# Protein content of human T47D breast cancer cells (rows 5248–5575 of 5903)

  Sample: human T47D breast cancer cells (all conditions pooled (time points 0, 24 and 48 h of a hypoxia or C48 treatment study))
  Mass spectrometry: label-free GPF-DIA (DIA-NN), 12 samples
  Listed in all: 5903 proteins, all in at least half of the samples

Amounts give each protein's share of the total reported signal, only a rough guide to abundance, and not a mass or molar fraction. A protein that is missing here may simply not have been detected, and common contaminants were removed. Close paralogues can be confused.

  EXT2 [Q93063] [8.9 ppm]
  PGCKA1 [Q8IY42] [8.9 ppm]
  ITSN2 [Q9NZM3] [8.9 ppm]
  IMPACT [Q9P2X3] [8.8 ppm]
  PROSER2 [Q86WR7] [8.8 ppm]
  RHBDF1 [Q96CC6] [8.8 ppm]
  RRP36 [Q96EU6] [8.8 ppm]
  CAMKK2 [Q96RR4] [8.8 ppm]
  MLF2 [Q15773] [8.8 ppm]
  NOP9 [Q86U38] [8.8 ppm]
  LHPP [Q9H008] [8.8 ppm]
  MED7 [O43513] [8.7 ppm]
  ALDH1B1 [P30837] [8.7 ppm]
  AP5S1 [Q9NUS5] [8.7 ppm]
  KCTD10 [Q9H3F6] [8.7 ppm]
  MAPDA [Q6DHV7] [8.7 ppm]
  RB1CC1 [Q8TDY2] [8.7 ppm]
  AHCYL2 [Q96HN2] [8.7 ppm]
  AKR7A3 [O95154] [8.7 ppm]
  OTUD5 [Q96G74] [8.7 ppm]
  FBH1 [Q8NFZ0] [8.7 ppm]
  EP300 [Q09472] [8.7 ppm]
  MID1 [O15344] [8.6 ppm]
  TAOK2 [Q9UL54] [8.6 ppm]
  KDM5A [P29375] [8.6 ppm]
  SLC35F6 [Q8N357] [8.6 ppm]
  APBB2 [Q92870] [8.6 ppm]
  SP100 [P23497] [8.6 ppm]
  TBC1D7 [Q9P0N9] [8.6 ppm]
  DENND4C [Q5VZ89] [8.6 ppm]
  FBXL8 [Q96CD0] [8.6 ppm]
  RAB33B [Q9H082] [8.6 ppm]
  SLC30A5 [Q8TAD4] [8.6 ppm]
  TRUB2 [O95900] [8.6 ppm]
  CRCP [O75575] [8.5 ppm]
  FAM86B2/FAM86B1/EEF2KMT [P0C5J1] [8.5 ppm]
  TONSL [Q96HA7] [8.5 ppm]
  SLC20A2 [Q08357] [8.5 ppm]
  COPRS [Q9NQ92] [8.5 ppm]
  URGCP [Q8TCY9] [8.5 ppm]
  MYORG [Q6NSJ0] [8.5 ppm]
  CDK5RAP1 [Q96SZ6] [8.5 ppm]
  DOCK5 [Q9H7D0] [8.5 ppm]
  NSMCE3 [Q96MG7] [8.4 ppm]
  CRYAB [P02511] [8.4 ppm]
  RDH10 [Q8IZV5] [8.4 ppm]
  GMNN [O75496] [8.4 ppm]
  PAN2 [Q504Q3] [8.4 ppm]
  PHF10 [Q8WUB8] [8.4 ppm]
  UCKL1 [Q9NWZ5] [8.4 ppm]
  VPS35L [Q7Z3J2] [8.4 ppm]
  PLXNA1 [Q9UIW2] [8.4 ppm]
  SP1 [P08047] [8.3 ppm]
  RILPL1 [Q5EBL4] [8.3 ppm]
  LENG1 [Q96BZ8] [8.3 ppm]
  TGFBRAP1 [Q8WUH2] [8.3 ppm]
  ATAT1 [Q5SQI0] [8.3 ppm]
  HMG20B [Q9P0W2] [8.3 ppm]
  KLHDC3 [Q9BQ90] [8.3 ppm]
  POMK [Q9H5K3] [8.3 ppm]
  KIDINS220 [Q9ULH0] [8.3 ppm]
  STARD13 [Q9Y3M8] [8.3 ppm]
  ARNT [P27540] [8.3 ppm]
  MASTL [Q96GX5] [8.2 ppm]
  XAGE2 [Q96GT9] [8.2 ppm]
  FNDC3A [Q9Y2H6] [8.2 ppm]
  CD99 [P14209] [8.2 ppm]
  C2CD2 [Q9Y426] [8.2 ppm]
  EAPP [Q56P03] [8.2 ppm]
  RNF25 [Q96BH1] [8.2 ppm]
  RUSC1 [Q9BVN2] [8.2 ppm]
  VRK3 [Q8IV63] [8.2 ppm]
  EPG5 [Q9HCE0] [8.1 ppm]
  CDCA2 [Q69YH5] [8.1 ppm]
  INTS12 [Q96CB8] [8.1 ppm]
  TLCD1 [Q96CP7] [8.1 ppm]
  SLC26A6 [Q9BXS9] [8.1 ppm]
  PPP1R11 [O60927] [8.1 ppm]
  ANKRD54 [Q6NXT1] [8.1 ppm]
  KIF16B [Q96L93] [8.1 ppm]
  SLC39A14 [Q15043] [8.1 ppm]
  MARCHF6 [O60337] [8.1 ppm]
  WDR91 [A4D1P6] [8.1 ppm]
  LRIF1 [Q5T3J3] [8 ppm]
  AKAP13 [Q12802] [8 ppm]
  SVIL [O95425] [8 ppm]
  DTWD2 [Q8NBA8] [8 ppm]
  CAMSAP1 [Q5T5Y3] [7.9 ppm]
  RSBN1L [Q6PCB5] [7.9 ppm]
  GON4L [Q3T8J9] [7.9 ppm]
  IFT88 [Q13099] [7.9 ppm]
  MPV17L2 [Q567V2] [7.9 ppm]
  DHRS1 [Q96LJ7] [7.9 ppm]
  ARHGEF5 [Q12774] [7.9 ppm]
  BORCS6 [Q96GS4] [7.9 ppm]
  SIRT3 [Q9NTG7] [7.9 ppm]
  WDFY1 [Q8IWB7] [7.9 ppm]
  NOM1 [Q5C9Z4] [7.8 ppm]
  MTRR [Q9UBK8] [7.8 ppm]
  EGFR [P00533] [7.8 ppm]
  TJAP1 [Q5JTD0] [7.8 ppm]
  NSMCE4A [Q9NXX6] [7.8 ppm]
  ZBTB7A [O95365] [7.8 ppm]
  GPR180 [Q86V85] [7.7 ppm]
  VRK2 [Q86Y07] [7.7 ppm]
  TMEM164 [Q5U3C3] [7.7 ppm]
  IFT122 [Q9HBG6] [7.7 ppm]
  SNAPC4 [Q5SXM2] [7.7 ppm]
  KDM6A [O15550] [7.7 ppm]
  DMXL1 [Q9Y485] [7.7 ppm]
  DUS3L [Q96G46] [7.7 ppm]
  SFT2D3 [Q587I9] [7.7 ppm]
  BORCS5 [Q969J3] [7.6 ppm]
  EFR3A [Q14156] [7.6 ppm]
  DPYS [Q14117] [7.6 ppm]
  ATP11A [P98196] [7.6 ppm]
  HERC2 [O95714] [7.6 ppm]
  OPA3 [Q9H6K4] [7.6 ppm]
  PACC1 [Q9H813] [7.6 ppm]
  ZDHHC3 [Q9NYG2] [7.6 ppm]
  USP54 [Q70EL1] [7.6 ppm]
  POLE2 [P56282] [7.6 ppm]
  ASAP1 [Q9ULH1] [7.6 ppm]
  VPS37A [Q8NEZ2] [7.6 ppm]
  ANKRD50 [Q9ULJ7] [7.6 ppm]
  CENPH [Q9H3R5] [7.6 ppm]
  CWC25 [Q9NXE8] [7.6 ppm]
  ZSCAN18 [Q8TBC5] [7.6 ppm]
  AP3M2 [P53677] [7.5 ppm]
  SCML2 [Q9UQR0] [7.5 ppm]
  TUBB4A [P04350] [7.5 ppm]
  USP32 [Q8NFA0] [7.5 ppm]
  SLC38A9 [Q8NBW4] [7.5 ppm]
  SGK3 [Q96BR1] [7.5 ppm]
  USP3 [Q9Y6I4] [7.5 ppm]
  MTMR9 [Q96QG7] [7.5 ppm]
  TRIM32 [Q13049] [7.5 ppm]
  EHBP1 [Q8NDI1] [7.5 ppm]
  ARHGEF11 [O15085] [7.5 ppm]
  WDR7 [Q9Y4E6] [7.5 ppm]
  SLC25A35 [Q3KQZ1] [7.5 ppm]
  HACL1 [Q9UJ83] [7.5 ppm]
  PDE4DIP [Q5VU43] [7.5 ppm]
  TRAPPC13 [A5PLN9] [7.4 ppm]
  RBPJ [Q06330] [7.4 ppm]
  TAF5 [Q15542] [7.4 ppm]
  ANKRD16 [Q6P6B7] [7.4 ppm]
  TCP11L1 [Q9NUJ3] [7.4 ppm]
  IVL [P07476] [7.4 ppm]
  MPHOSPH10 [O00566] [7.3 ppm]
  TYW5 [A2RUC4] [7.3 ppm]
  NAF1 [Q96HR8] [7.3 ppm]
  FSCN1 [Q16658] [7.3 ppm]
  GALT [P07902] [7.3 ppm]
  GNPAT [O15228] [7.3 ppm]
  IBTK [Q9P2D0] [7.3 ppm]
  LDLRAP1 [Q5SW96] [7.3 ppm]
  DDHD2 [O94830] [7.3 ppm]
  TAPT1 [Q6NXT6] [7.3 ppm]
  GTF2H1 [P32780] [7.3 ppm]
  GFER [P55789] [7.3 ppm]
  ZNF428 [Q96B54] [7.2 ppm]
  SNX33 [Q8WV41] [7.2 ppm]
  ERCC1 [P07992] [7.2 ppm]
  POMGNT1 [Q8WZA1] [7.2 ppm]
  LGMN [Q99538] [7.2 ppm]
  HEATR5A [Q86XA9] [7.2 ppm]
  SOWAHC [Q53LP3] [7.2 ppm]
  ASPM [Q8IZT6] [7.2 ppm]
  SENP2 [Q9HC62] [7.2 ppm]
  EDRF1 [Q3B7T1] [7.2 ppm]
  AJUBA [Q96IF1] [7.2 ppm]
  SAMD4B [Q5PRF9] [7.1 ppm]
  AMOTL2 [Q9Y2J4] [7.1 ppm]
  SP110 [Q9HB58] [7.1 ppm]
  CENPC [Q03188] [7.1 ppm]
  GDPGP1 [Q6ZNW5] [7.1 ppm]
  TRIOBP [Q9H2D6] [7.1 ppm]
  PROCR [Q9UNN8] [7 ppm]
  MPV17 [P39210] [7 ppm]
  CDYL [Q9Y232] [7 ppm]
  TAF6 [P49848] [7 ppm]
  MYCBP2 [O75592] [7 ppm]
  NFKB1 [P19838] [7 ppm]
  AIRIM [Q9NX04] [7 ppm]
  SLC52A2 [Q9HAB3] [7 ppm]
  NGRN [Q9NPE2] [7 ppm]
  RNASEL [Q05823] [7 ppm]
  ATAD5 [Q96QE3] [7 ppm]
  UNK [Q9C0B0] [7 ppm]
  ARHGEF10 [O15013] [7 ppm]
  GLCCI1 [Q86VQ1] [7 ppm]
  DAP [P51397] [6.9 ppm]
  UNC93B1 [Q9H1C4] [6.9 ppm]
  PAXIP1 [Q6ZW49] [6.9 ppm]
  THOC7 [Q6I9Y2] [6.9 ppm]
  COA1 [Q9GZY4] [6.9 ppm]
  SYT7 [O43581] [6.8 ppm]
  BLOC1S2 [Q6QNY1] [6.8 ppm]
  NDST1 [P52848] [6.8 ppm]
  FAM169A [Q9Y6X4] [6.8 ppm]
  TBC1D24 [Q9ULP9] [6.8 ppm]
  NUMBL [Q9Y6R0] [6.8 ppm]
  RNF113A [O15541] [6.8 ppm]
  IP6K1 [Q92551] [6.7 ppm]
  KLC3 [Q6P597] [6.7 ppm]
  MTERF3 [Q96E29] [6.7 ppm]
  MPZL1 [O95297] [6.7 ppm]
  CD9 [P21926] [6.7 ppm]
  SORBS3 [O60504] [6.7 ppm]
  CYP1B1 [Q16678] [6.6 ppm]
  SH2D4A [Q9H788] [6.6 ppm]
  CHD2 [O14647] [6.6 ppm]
  NDUFAF6 [Q330K2] [6.6 ppm]
  GTPBP2 [Q9BX10] [6.6 ppm]
  PCDHB8/PCDHB13 [Q9UN66] [6.6 ppm]
  BAHD1 [Q8TBE0] [6.6 ppm]
  TCF20 [Q9UGU0] [6.5 ppm]
  EFS [O43281] [6.5 ppm]
  ATP2B4 [P23634] [6.5 ppm]
  STOML1 [Q9UBI4] [6.5 ppm]
  SETD2 [Q9BYW2] [6.5 ppm]
  TXNDC16 [Q9P2K2] [6.5 ppm]
  SLC7A6OS [Q96CW6] [6.5 ppm]
  DAPK3 [O43293] [6.4 ppm]
  TADA2B [Q86TJ2] [6.4 ppm]
  GLUD2 [P49448] [6.4 ppm]
  CDH3 [P22223] [6.4 ppm]
  JMY [Q8N9B5] [6.4 ppm]
  TRPC4AP [Q8TEL6] [6.4 ppm]
  MGA [Q8IWI9] [6.3 ppm]
  TOPBP1 [Q92547] [6.3 ppm]
  MIB1 [Q86YT6] [6.3 ppm]
  ANKRD49 [Q8WVL7] [6.3 ppm]
  ARL6 [Q9H0F7] [6.3 ppm]
  FNBP1 [Q96RU3] [6.3 ppm]
  IFIH1 [Q9BYX4] [6.2 ppm]
  MAP2K5 [Q13163] [6.2 ppm]
  TMEM201 [Q5SNT2] [6.2 ppm]
  NEDD1 [Q8NHV4] [6.2 ppm]
  RARA [P10276] [6.2 ppm]
  UGCG [Q16739] [6.2 ppm]
  SHANK2 [Q9UPX8] [6.2 ppm]
  FGD4 [Q96M96] [6.2 ppm]
  USP25 [Q9UHP3] [6.2 ppm]
  ZNF24 [P17028] [6.2 ppm]
  NGLY1 [Q96IV0] [6.2 ppm]
  PIK3C2B [O00750] [6.2 ppm]
  BCR [P11274] [6.1 ppm]
  TBC1D1 [Q86TI0] [6.1 ppm]
  SLC31A1 [O15431] [6.1 ppm]
  ITPRID2 [P28290] [6.1 ppm]
  KEAP1 [Q14145] [6.1 ppm]
  VSIG10L [Q86VR7] [6.1 ppm]
  THAP12 [O43422] [6.1 ppm]
  NFRKB [Q6P4R8] [6.1 ppm]
  ZBTB8OS [Q8IWT0] [6.1 ppm]
  CEP41 [Q9BYV8] [6.1 ppm]
  ABHD13 [Q7L211] [6.1 ppm]
  RGP1 [Q92546] [6.1 ppm]
  NOTCH3 [Q9UM47] [6.1 ppm]
  PIGN [O95427] [6 ppm]
  IRS1 [P35568] [6 ppm]
  PRKACB [P22694] [6 ppm]
  GPAM [Q9HCL2] [6 ppm]
  WDR41 [Q9HAD4] [6 ppm]
  NCOA2 [Q15596] [6 ppm]
  TMEM102 [Q8N9M5] [6 ppm]
  FAM193A [P78312] [6 ppm]
  ZBTB40 [Q9NUA8] [6 ppm]
  SPART [Q8N0X7] [6 ppm]
  RAPH1 [Q70E73] [6 ppm]
  UBXN8 [O00124] [6 ppm]
  TECPR2 [O15040] [6 ppm]
  FAM98C [Q17RN3] [6 ppm]
  PUS7L [Q9H0K6] [6 ppm]
  DNAAF10 [Q96MX6] [5.9 ppm]
  ANKRD40 [Q6AI12] [5.9 ppm]
  SMC5 [Q8IY18] [5.9 ppm]
  NCKAP5L [Q9HCH0] [5.9 ppm]
  TRMT61B [Q9BVS5] [5.9 ppm]
  LTBP1 [Q14766] [5.9 ppm]
  TRIM21 [P19474] [5.9 ppm]
  WRAP73 [Q9P2S5] [5.9 ppm]
  KIF18B [Q86Y91] [5.9 ppm]
  ZGPAT [Q8N5A5] [5.8 ppm]
  ACTR8 [Q9H981] [5.8 ppm]
  NRGN [Q92686] [5.8 ppm]
  DMXL2 [Q8TDJ6] [5.8 ppm]
  GPBP1 [Q86WP2] [5.8 ppm]
  REPIN1 [Q9BWE0] [5.8 ppm]
  GM2A [P17900] [5.8 ppm]
  DNAJC16 [Q9Y2G8] [5.8 ppm]
  ARHGDIB [P52566] [5.8 ppm]
  RICTOR [Q6R327] [5.8 ppm]
  SESN2 [P58004] [5.8 ppm]
  ELL [P55199] [5.8 ppm]
  WASHC2C [Q9Y4E1] [5.8 ppm]
  HOOK2 [Q96ED9] [5.8 ppm]
  MARVELD2 [Q8N4S9] [5.7 ppm]
  AP5M1 [Q9H0R1] [5.7 ppm]
  TRMU [O75648] [5.7 ppm]
  GTPBP6 [O43824] [5.7 ppm]
  CBX2 [Q14781] [5.7 ppm]
  MAP3K11 [Q16584] [5.7 ppm]
  DCAF16 [Q9NXF7] [5.7 ppm]
  P3H3 [Q8IVL6] [5.7 ppm]
  ELL3 [Q9HB65] [5.7 ppm]
  SOS1 [Q07889] [5.6 ppm]
  C19orf47 [Q8N9M1] [5.6 ppm]
  DNAAF2 [Q9NVR5] [5.6 ppm]
  FAM114A1 [Q8IWE2] [5.6 ppm]
  PRR14 [Q9BWN1] [5.6 ppm]
  TAF2 [Q6P1X5] [5.6 ppm]
  BAG1 [Q99933] [5.6 ppm]
  AP5B1 [Q2VPB7] [5.6 ppm]
  KHDC4 [Q7Z7F0] [5.6 ppm]
  N4BP1 [O75113] [5.5 ppm]
  RNF31 [Q96EP0] [5.5 ppm]
  ARK2N [Q96B23] [5.5 ppm]
  PLXNB1 [O43157] [5.5 ppm]
  ADCY6 [O43306] [5.5 ppm]
  ABCB8 [Q9NUT2] [5.5 ppm]
  MTSS2 [Q765P7] [5.5 ppm]
  ZCCHC9 [Q8N567] [5.5 ppm]
  ZNF318 [Q5VUA4] [5.5 ppm]
  TTC13 [Q8NBP0] [5.5 ppm]
  CBLL1 [Q75N03] [5.5 ppm]